# Cyclic CMP

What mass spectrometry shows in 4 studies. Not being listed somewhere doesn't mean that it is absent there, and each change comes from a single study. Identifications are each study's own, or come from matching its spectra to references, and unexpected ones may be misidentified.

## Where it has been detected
  cultured cells (Escherichia coli)	1 study
  left ventricle (Homo sapiens)	1 study
  143B cells (Homo sapiens)	1 study
  intestinal epithelial cells (Mus musculus)	1 study

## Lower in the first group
  human 143B osteosarcoma cells | antimycin and myxothiazol (24 h) vs ethanol vehicle, in wild-type cells | 9.1× (n=3)